lgals2a (Galectin), Danio rerio

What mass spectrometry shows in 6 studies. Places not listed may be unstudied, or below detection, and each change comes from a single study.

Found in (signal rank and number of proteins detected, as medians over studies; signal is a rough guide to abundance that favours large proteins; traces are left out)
PAC2 cells: rank 51 of 6400 (1 study)
tectum and habenula: rank 140 of 720 (1 study)
atrium: rank 380 of 5300 (1 study)
medulla oblongata: rank 130 of 580 (1 study)
ventricle: rank 420 of 5000 (1 study)
heart: rank 320 of 1200 (1 study)
telencephalon: rank 320 of 700 (1 study)
larval trunk: rank 1300 of 5700 (1 study)
testis: rank 680 of 1100 (1 study)